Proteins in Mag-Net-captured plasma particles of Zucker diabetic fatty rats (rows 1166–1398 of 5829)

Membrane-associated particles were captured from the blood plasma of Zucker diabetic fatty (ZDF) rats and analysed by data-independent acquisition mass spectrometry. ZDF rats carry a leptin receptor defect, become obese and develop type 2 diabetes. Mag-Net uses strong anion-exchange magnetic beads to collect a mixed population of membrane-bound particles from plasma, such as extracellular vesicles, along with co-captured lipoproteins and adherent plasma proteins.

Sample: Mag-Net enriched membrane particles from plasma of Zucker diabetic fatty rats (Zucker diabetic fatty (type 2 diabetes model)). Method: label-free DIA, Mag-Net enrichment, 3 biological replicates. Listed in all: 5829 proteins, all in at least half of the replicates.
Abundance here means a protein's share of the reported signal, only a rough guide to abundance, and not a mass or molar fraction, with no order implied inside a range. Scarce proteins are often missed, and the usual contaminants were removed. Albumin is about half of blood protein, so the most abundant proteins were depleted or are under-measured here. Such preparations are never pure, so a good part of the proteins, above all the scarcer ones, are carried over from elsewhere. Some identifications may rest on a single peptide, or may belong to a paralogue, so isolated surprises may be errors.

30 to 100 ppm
AABR07034730.2 (Ig-like domain-containing protein) [A0A8I6A3F2]; AABR07065823.2 (Ig-like domain-containing protein) [D3ZC54]; Aak1 (AP2-associated protein kinase 1) [P0C1X8]: annotated in: cell membrane and membrane; Abcc1 (Multidrug resistance-associated protein 1) [Q8CG09]: annotated in: cell membrane and basolateral cell membrane; Abcc4 (ATP-binding cassette subfamily C member 4) [F1M3J4]: annotated in: basolateral cell membrane and apical cell membrane; Abcd3 (ATP-binding cassette sub-family D member 3) [P16970]: annotated in: peroxisome; Abraxas2 (Abraxas 2, BRISC complex subunit) [D4A415]; Acaca (Acetyl-CoA carboxylase 1) [P11497]: annotated in: cytoplasm and cytosol; Acadl (Long-chain specific acyl-CoA dehydrogenase, mitochondrial) [P15650]: annotated in: mitochondrion; Acadvl (Very long-chain specific acyl-CoA dehydrogenase, mitochondrial) [P45953]: annotated in: mitochondrion; Ache (Acetylcholinesterase) [P37136]: annotated in: synapse and secreted; Acly (ATP-citrate synthase) [P16638]: annotated in: cytoplasm and cytosol; Acsl1 (Long-chain-fatty-acid--CoA ligase 1) [P18163]: annotated in: mitochondrion and peroxisome; Acsl4 (Long-chain-fatty-acid--CoA ligase 4) [O35547]: annotated in: mitochondrion and peroxisome; Actr10 (Actin related protein 10) [A0A8I6GBD2]; Agl (Glycogen debranching enzyme) [D4AEH9]; Agpat5 (1-acylglycerol-3-phosphate O-acyltransferase 5) [G3V965]; Ahcyl1 (S-adenosylhomocysteine hydrolase-like protein 1) [B5DFN2]: annotated in: endoplasmic reticulum and cytoplasm; Aimp1 (Aminoacyl tRNA synthetase complex-interacting multifunctional protein 1) [A0A8I6A263]; Ak1 (Adenylate kinase isoenzyme 1) [P39069]: annotated in: cytoplasm; Akap12 (A-kinase anchor protein 12) [Q5QD51]: annotated in: cytoplasm and cytoskeleton; Aldh16a1 (Aldehyde dehydrogenase family 16 member A1) [Q3T1L0]; Aldh4a1 (Delta-1-pyrroline-5-carboxylate dehydrogenase, mitochondrial) [P0C2X9]: annotated in: mitochondrion; Angptl3 (Angiopoietin-like 3) [F7FHP0]; Ankfy1 (Ankyrin repeat and FYVE domain containing 1) [D4A1J6].
Ap2a1 (AP-2 complex subunit alpha) [A0A8I6A4J2]; Ap3m1 (AP-3 complex subunit mu-1) [P53676]: annotated in: Golgi and cytoplasmic vesicle membrane; Aqp1 (Aquaporin-1) [P29975]: annotated in: cell membrane; Arf4 (ADP-ribosylation factor 4) [P61751]: annotated in: Golgi and membrane; Arfgef1 (Brefeldin A-inhibited guanine nucleotide-exchange protein 1) [D4A631]: annotated in: cytoplasm and perinuclear region; Arfip1 (Arfaptin-1) [Q9JHU5]: annotated in: Golgi; Arhgap10 (Rho GTPase activating protein 10) [D4AB50]; Arhgap25 (Rho GTPase activating protein 25) [D3ZGL1]; Arrb2 (Beta-arrestin-2) [P29067]: annotated in: cytoplasm and nucleus; Atad3a (ATPase family AAA domain-containing protein 3A) [Q3KRE0]: annotated in: mitochondrion; Atg2a (Autophagy related 2A) [D3ZT64]; Atic (Bifunctional purine biosynthesis protein ATIC) [O35567]: annotated in: cytoplasm and cytosol; Atp11a (Phospholipid-transporting ATPase) [A0A8I5ZTL7]; Atp6v1a (H(+)-transporting two-sector ATPase) [A0A1W2Q641]; Atp8b1 (Phospholipid-transporting ATPase IC) [D4AA47]: annotated in: cell membrane and apical cell membrane; Atrn (Attractin) [Q99J86]: annotated in: cell membrane and secreted; Bmp1 (Metalloendopeptidase) [F1M798]; Bola2 (BolA family member 2, pseudogene 1) [A0A8I6AEV8]; Bzw2 (eIF5-mimic protein 1) [Q9WTT7]: annotated in: cytoplasm; C2h1orf162 (Similar to human chromosome 1 open reading frame 162) [A0A8I5ZTX9]; Cab39 (Calcium binding protein 39) [A0A0G2JZH0]; Card19 (Caspase recruitment domain family, member 19) [A0A8I6AAF1]; Card9 (Caspase recruitment domain-containing protein 9) [Q9EPY0]: annotated in: cytoplasm; Casp3 (Caspase-3) [P55213]: annotated in: cytoplasm; Cd226 (CD226 molecule) [D3ZS97].
Cd300le (Cd300 molecule-like family member E) [F1M9Z5]; Cdc23 (Cell division cycle 23) [A0A8I6ANL9]; Cdc37 (Hsp90 co-chaperone Cdc37) [Q63692]: annotated in: cytoplasm; Ciao1 (Probable cytosolic iron-sulfur protein assembly protein CIAO1) [Q5M7T1]: annotated in: cytoplasm; Cklf (Chemokine-like factor) [Q9JK79]: annotated in: secreted and membrane; Clk2 (Secretory carrier-associated membrane protein) [A0A8J8YHW4]; Cnp (2',3'-cyclic-nucleotide 3'-phosphodiesterase) [P13233]: annotated in: membrane and melanosome; Col12a1 (Collagen alpha-1(XII) chain) [P70560]: annotated in: secreted and extracellular space; Cops6 (COP9 signalosome complex subunit 6) [A0A8I5YBR2]; Coro7 (Coronin-7) [O35828]: annotated in: Golgi and cytoplasmic vesicle; Cpne3 (Copine 3) [D3ZLA3]; Cpt2 (Carnitine O-palmitoyltransferase 2, mitochondrial) [P18886]: annotated in: mitochondrion; Crkl (Crk-like protein) [Q5U2U2]; Csnk2b (Casein kinase II subunit beta) [P67874]: annotated in: nucleus; Cyria (CYFIP related Rac1 interactor A) [B0BN65]; Cyth1 (Cytohesin-1) [P97694]: annotated in: cell membrane and cytoplasm; Dctn4 (Dynactin subunit 4) [Q9QUR2]: annotated in: cytoplasm and cytoskeleton; Ddb1 (DNA damage-binding protein 1) [Q9ESW0]: annotated in: cytoplasm and nucleus; Ddx3x (RNA helicase) [D4ADE8]; Dok1 (Docking protein 1) [Q4QQV2]: annotated in: cytoplasm and nucleus; Dpep2 (Dipeptidase 2) [Q5M872]: annotated in: membrane; Dync1i2 (Cytoplasmic dynein 1 intermediate chain 2) [Q62871]: annotated in: cytoplasm and cytoskeleton; Eea1 (Early endosome antigen 1) [A0A8I5ZV67]; Efr3a (EFR3 homolog A) [A0A8I6ADR8]; Eif3g (Eukaryotic translation initiation factor 3 subunit G) [Q5RK09]: annotated in: cytoplasm and nucleus.
Eif3i (Eukaryotic translation initiation factor 3 subunit I) [B0BNA7]: annotated in: cytoplasm; Eif3k (Eukaryotic translation initiation factor 3 subunit K) [A0A8I5ZX76]; Eif4h (Eukaryotic translation initiation factor 4H) [Q5XI72]: annotated in: cytoplasm and perinuclear region; Elob (Elongin-B) [P62870]: annotated in: nucleus; ENSRNOG00000064207 (Ig-like domain-containing protein) [A0A8I6A583]; ENSRNOG00000064986 (Kinesin motor domain-containing protein) [A0A8I6A456]; ENSRNOG00000069249 (Ig-like domain-containing protein) [A0A8I5ZWR1]; Ephx1 (Epoxide hydrolase 1) [P07687]: annotated in: microsome membrane and endoplasmic reticulum; Erp44 (Endoplasmic reticulum protein 44) [Q5VLR5]; Esyt2 (Extended synaptotagmin 2) [D3ZJ32]; Etfdh (Electron transfer flavoprotein-ubiquinone oxidoreductase, mitochondrial) [Q6UPE1]: annotated in: mitochondrion; Exoc5 (Exocyst complex component 5) [P97878]: annotated in: cytoplasm and midbody; Fasn (Fatty acid synthase) [P12785]: annotated in: cytoplasm and melanosome; Fh (Fumarate hydratase, mitochondrial) [P14408]: annotated in: mitochondrion and cytoplasm; Fry (FRY microtubule binding protein) [A0A0G2K749]; G3bp1 (G3BP stress granule assembly factor 1) [D3ZYS7]; Gak (Cyclin-G-associated kinase) [P97874]: annotated in: cytoplasm and perinuclear region; Gcsam (Germinal center-associated, signaling and motility) [D3ZLK1]; Glul (Glutamine synthetase) [P09606]: annotated in: cytoplasm and cytosol; Golgb1 (Golgin B1) [G3V6A8]; Golm1 (Golgi membrane protein 1) [A0A8I5ZPY1]; Gsr (Glutathione reductase) [P70619]: annotated in: mitochondrion and cytoplasm; Gyg1 (Glycogenin-1) [O08730]: annotated in: cytoplasm and nucleus; Hprt1 (Hypoxanthine-guanine phosphoribosyltransferase) [P27605]: annotated in: cytoplasm; Hsph1 (Heat shock protein 105 kDa) [Q66HA8]: annotated in: cytoplasm.
Huwe1 (E3 ubiquitin-protein ligase HUWE1) [P51593]: annotated in: cytoplasm and nucleus; Iars1 (isoleucine--tRNA ligase) [F1LS86]; Il1rap (Interleukin-1 receptor accessory protein) [Q63621]: annotated in: membrane; Iqgap1 (IQ motif containing GTPase activating protein 1) [G3V7Q7]; Ist1 (IST1 homolog) [Q568Z6]: annotated in: cytoplasmic vesicle and cytoplasm; Itm2b (Integral membrane protein 2B) [Q5XIE8]: annotated in: Golgi and cell membrane; Kcnab1 (Voltage-gated potassium channel subunit beta-1) [P63144]: annotated in: cytoplasm and membrane; Kcnj5 (G protein-activated inward rectifier potassium channel 4) [P48548]: annotated in: membrane; Lamb1 (Laminin subunit beta 1) [D3ZQN7]; Lars1 (leucine--tRNA ligase) [Q5PPJ6]; Lipc (Hepatic triacylglycerol lipase) [P07867]: annotated in: secreted; Lman1 (Protein ERGIC-53) [Q62902]: annotated in: endoplasmic reticulum and Golgi; Lrch3 (Leucine rich repeats and calponin homology domain containing 3) [M0R9W9]; Lypla2 (Acyl-protein thioesterase 2) [Q9QYL8]: annotated in: cytoplasm; Madcam1 (Mucosal addressin cell adhesion molecule 1) [O70540]: annotated in: membrane; Mdh1 (Malate dehydrogenase, cytoplasmic) [O88989]: annotated in: cytoplasm and cytosol; Mgat5 (Alpha-1,6-mannosylglycoprotein 6-beta-N-acetylglucosaminyltransferase A) [Q08834]: annotated in: Golgi and secreted; Mgst3 (Similar to microsomal glutathione S-transferase 3) [A0A8I6AQS8]; Micall2 (MICAL-like protein 2) [D3ZEN0]: annotated in: cell membrane and cell junction; Minpp1 (Multiple inositol polyphosphate phosphatase 1) [O35217]: annotated in: endoplasmic reticulum and secreted; Mpc2 (Mitochondrial pyruvate carrier 2) [P38718]: annotated in: mitochondrion; Mpl (MPL proto-oncogene, thrombopoietin receptor) [A0A1W2Q6N1]; Mthfd1 (C-1-tetrahydrofolate synthase, cytoplasmic) [P27653]: annotated in: cytoplasm; Ndufa8 (NADH dehydrogenase [ubiquinone] 1 alpha subcomplex subunit 8) [A0A0G2JVL6]; Ndufa9 (NADH dehydrogenase [ubiquinone] 1 alpha subcomplex subunit 9, mitochondrial) [Q5BK63]: annotated in: mitochondrion.
Ndufb11 (NADH dehydrogenase [ubiquinone] 1 beta subcomplex subunit 11, mitochondrial) [D4A7L4]; Ndufb8 (NADH dehydrogenase [ubiquinone] 1 beta subcomplex subunit 8, mitochondrial) [F7F9K9]; Ndufc2 (NADH dehydrogenase [ubiquinone] 1 subunit C2) [Q5PQZ9]; Ndufs1 (NADH-ubiquinone oxidoreductase 75 kDa subunit, mitochondrial) [Q66HF1]: annotated in: mitochondrion; Ndufs2 (NADH dehydrogenase [ubiquinone] iron-sulfur protein 2, mitochondrial) [Q641Y2]: annotated in: mitochondrion; Nipsnap3a (Nipsnap homolog 3B) [A0A8I6A0B7]; Notch3 (Neurogenic locus notch homolog protein 3) [Q9R172]: annotated in: cell membrane and nucleus; Nrdc (Nardilysin) [P47245]: annotated in: mitochondrion and cell projection; Nsf (Vesicle-fusing ATPase) [Q9QUL6]: annotated in: cytoplasm; Nucb1 (Nucleobindin-1) [Q63083]: annotated in: Golgi and cytoplasm; Osbp (Oxysterol-binding protein) [D4A9D8]; Oxsr1 (Serine/threonine-protein kinase OSR1) [A0A8I5ZNK2]: annotated in: cytoplasm; P56571 (ES1 protein homolog, mitochondrial): annotated in: mitochondrion; Pabpc1 (Polyadenylate-binding protein 1) [Q9EPH8]: annotated in: cytoplasm and stress granule; Paip1 (Poly(A) binding protein interacting protein 1) [A0A0G2JVP5]; Pcdh12 (Protocadherin 12) [F1MA46]; Pcmt1 (Protein-L-isoaspartate(D-aspartate) O-methyltransferase) [P22062]: annotated in: cytoplasm and cytosol; Pdcd5 (Programmed cell death 5) [D4ADF5]; Pfdn5 (Prefoldin subunit 5) [F7FF81]; Pfkm (ATP-dependent 6-phosphofructokinase, muscle type) [P47858]: annotated in: cytoplasm; Pglyrp2 (Peptidoglycan recognition protein 2) [M0R485]; Pgrmc2 (Membrane-associated progesterone receptor component 2) [Q5XIU9]: annotated in: membrane and nucleus; Pi4ka (Phosphatidylinositol 4-kinase alpha) [O08662]: annotated in: cytoplasm and cell membrane; Pitpnm2 (Phosphatidylinositol transfer protein, membrane-associated 2) [A0A8I6AUE0]; Plekhf1 (Pleckstrin homology domain-containing family F member 1) [Q68FU1]: annotated in: nucleus and cytoplasm.
Plekhf2 (Pleckstrin homology and FYVE domain containing 2) [B1WBV4]; Plgrkt (Plasminogen receptor (KT)) [D4ACN8]: annotated in: cell membrane; Pls3 (Plastin-3) [Q63598]: annotated in: cytoplasm; Plxna4 (Plexin A4) [D3ZES7]; Ppa2 (inorganic diphosphatase) [D4A830]; Ppfibp2 (PPFIA binding protein 2) [A0A8I5ZVX1]; Ppp2ca (Serine/threonine-protein phosphatase 2A catalytic subunit alpha isoform) [P63331]: annotated in: cytoplasm and nucleus; Ppp3r1 (Calcineurin subunit B type 1) [P63100]: annotated in: cytoplasm and cytosol; Prdx2 (Peroxiredoxin-2) [P35704]: annotated in: cytoplasm; Prdx4 (Peroxiredoxin-4) [Q9Z0V5]: annotated in: cytoplasm and endoplasmic reticulum; Prkaa1 (5'-AMP-activated protein kinase catalytic subunit alpha-1) [P54645]: annotated in: cytoplasm and nucleus; Prmt5 (Protein arginine N-methyltransferase 5) [D4A0E8]; Prune2 (Protein prune homolog 2) [Q5BJR4]: annotated in: cytoplasm; Psmd14 (Proteasome 26S subunit, non-ATPase 14) [Q4V8E2]; Psmd7 (Proteasome 26S subunit, non-ATPase 7) [A0A8I5ZM79]; Ptk2b (Protein-tyrosine kinase 2-beta) [P70600]: annotated in: cytoplasm and perinuclear region; Ptp4a1 (Protein tyrosine phosphatase type IVA 1) [Q78EG7]: annotated in: cell membrane and early endosome; Ptpn6 (Tyrosine-protein phosphatase non-receptor type 6) [P81718]: annotated in: cytoplasm and nucleus; Ptx3 (Pentraxin 3) [D3ZT94]; Rab5b (RAB5B, member RAS oncogene family) [A1L1J8]; Rac2 (Rac family small GTPase 2) [A0A8I6A1P8]; Rad23b (UV excision repair protein RAD23 homolog B) [Q4KMA2]: annotated in: nucleus and cytoplasm; Rars1 (Arginine--tRNA ligase, cytoplasmic) [P40329]: annotated in: cytoplasm and cytosol; Rcn1 (Reticulocalbin 1) [D3ZUB0]; Reep2 (Receptor expression-enhancing protein) [A0A0G2K1L5].
RGD1562178 (Adenylate kinase 2, mitochondrial) [A0A8I5ZQQ9]; RGD1564696 (Ig-like domain-containing protein) [A0A8I6G8Z3]; Riok3 (Serine/threonine-protein kinase RIO3) [A0A8I5ZZZ6]; Rock1 (Rho-associated protein kinase 1) [Q63644]: annotated in: cytoplasm and cytoskeleton; Rpl12 (Large ribosomal subunit protein uL11) [P23358]: annotated in: cytoplasm; Rpl14 (Large ribosomal subunit protein eL14) [Q63507]: annotated in: cytoplasm; Rps12 (Small ribosomal subunit protein eS12) [P63324]: annotated in: nucleus and nucleolus; Rps13 (Small ribosomal subunit protein uS15) [P62278]: annotated in: cytoplasm and nucleus; Rps2 (Small ribosomal subunit protein uS5) [P27952]: annotated in: cytoplasm and nucleus; Rps6 (Small ribosomal subunit protein eS6) [P62755]: annotated in: cytoplasm and nucleus; Rps8 (Small ribosomal subunit protein eS8) [P62243]: annotated in: cytoplasm and membrane; RT1-A1 (RT1 class Ia, locus A1) [A0A0G2K1E1]; Ruvbl2 (RuvB-like helicase) [A0A8I5ZNN3]; Scarf1 (Scavenger receptor class F, member 1) [A0A8I5ZRK9]; Scp2 (Sterol carrier protein 2) [P11915]: annotated in: peroxisome and cytoplasm; Sdcbp (Syntenin-1) [Q9JI92]: annotated in: cell junction and focal adhesion; Sec62 (Translocation protein SEC62) [Q7TP42]; Serpinf1 (Serpin family F member 1) [A0A8J8XL70]; Shmt2 (Serine hydroxymethyltransferase) [Q5U3Z7]; Sike1 (Suppressor of IKBKE 1) [Q5FWT9]: annotated in: cytoplasm; Slc25a11 (Mitochondrial 2-oxoglutarate/malate carrier protein) [P97700]: annotated in: mitochondrion; Snap29 (Synaptosomal-associated protein 29) [Q9Z2P6]: annotated in: cytoplasm and Golgi; Snx9 (Sorting nexin 9) [A0A8I6GJY7]; Srgap3 (SLIT-ROBO Rho GTPase activating protein 3) [F1M5M9]; Ssr4 (Translocon-associated protein subunit delta) [Q07984]: annotated in: endoplasmic reticulum.
Stat5b (Signal transducer and activator of transcription 5B) [P52632]: annotated in: cytoplasm and nucleus; Stk25 (Serine/threonine kinase 25) [Q6V9V9]; Stk3 (Serine/threonine-protein kinase 3) [O54748]: annotated in: cytoplasm and nucleus; Ston2 (Stonin-2) [D4AB66]: annotated in: synapse and synaptosome; Strap (Serine-threonine kinase receptor-associated protein) [Q5XIG8]: annotated in: cytoplasm and nucleus; Stx12 (Syntaxin-12) [G3V7P1]: annotated in: endosome membrane and Golgi; Suclg1 (Succinate--CoA ligase [ADP/GDP-forming] subunit alpha, mitochondrial) [P13086]: annotated in: mitochondrion; Syne3 (Spectrin repeat containing, nuclear envelope family member 3) [A0A0G2K4T9]; Tbc1d23 (TBC1 domain family member 23) [D4AAH9]; Tbc1d9b (TBC1 domain family member 9B) [F1LRL4]; Tesc (Tescalcin) [D3ZTN1]; Tmc6 (Transmembrane channel-like protein) [A0A0G2JT44]; Tmem258b (Transmembrane protein 258) [D3ZS52]; Tmx3 (Thioredoxin-related transmembrane protein 3) [M0R402]; Tns1 (Tensin 1) [A0A8I6A4G0]; Tor4a (Torsin family 4, member A) [D3ZG57]; Trappc3 (Trafficking protein particle complex subunit 3) [Q5U1Z2]: annotated in: Golgi and endoplasmic reticulum; Tsc22d4 (TSC22 domain family protein 4) [Q3B8N7]: annotated in: nucleus and cytoplasm; Ube2q1 (Ubiquitin conjugating enzyme E2 Q1) [B2GV55]; Ube3c (HECT-type E3 ubiquitin transferase) [D3ZHB7]; Ubl4a (Ubiquitin-like protein 4A) [B2GV38]: annotated in: cytoplasm and cytosol; Ufm1 (Ubiquitin-fold modifier 1) [Q5BJP3]: annotated in: nucleus and cytoplasm; Unc45a (Protein unc-45 homolog A) [Q32PZ3]: annotated in: cytoplasm and perinuclear region; Uqcr10 (Complex III subunit 9) [B2RYX1]; Uqcrb (Cytochrome b-c1 complex subunit 7) [B2RYS2].
Usp4 (Ubiquitin carboxyl-terminal hydrolase 4) [B2GUZ1]: annotated in: cytoplasm and nucleus; Usp47 (Ubiquitin carboxyl-terminal hydrolase 47) [F1MAA1]; Vamp3 (Vesicle-associated membrane protein 3) [P63025]: annotated in: early endosome membrane and recycling endosome membrane; Vma21 (Vacuolar ATPase assembly integral membrane protein VMA21) [D3ZM03]; Vwce (von Willebrand factor C and EGF domains) [A0A0G2JYM7]; Xpo1 (Exportin-1) [Q80U96]: annotated in: cytoplasm and nucleus; Zc3hav1 (Zinc finger CCCH-type antiviral protein 1) [Q8K3Y6]: annotated in: cytoplasm and nucleus; Zmpste24 (CAAX prenyl protease) [D4A5K6].